hmp-2 (Beta-catenin-like protein hmp-2) in Caenorhabditis elegans

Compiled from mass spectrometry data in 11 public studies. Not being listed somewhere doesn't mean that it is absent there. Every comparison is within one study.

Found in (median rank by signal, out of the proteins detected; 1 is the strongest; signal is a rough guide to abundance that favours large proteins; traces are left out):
young adult: rank 2300 of 5400 (1 study)
whole body: rank 2400 of 5200 (2 studies, 1900 to 2800)
whole organism: rank 2800 of 5300 (1 study)
whole animal: rank 2900 of 5500 (2 studies, 2400 to 3400)
L4 larva: rank 3400 of 6000 (1 study)

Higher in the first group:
day 6 vs day 0, wild type [insoluble protein aggregates from Caenorhabditis elegans]: 2.6× (n=3)
adult day 12 vs adult day 2, both control RNAi [whole adult Caenorhabditis elegans worms fed E. coli HT115]: 2× (n=5)

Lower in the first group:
added Sip1 vs no added chaperone [soluble fraction of lysate from non-synchronized hsp-17 deletion Caenorhabditis elegans heated at 37 °C]: 1.8× (n=4)
day 5 vs day 1 of adulthood, wild type [whole adult C. elegans worms]: 2× (n=4)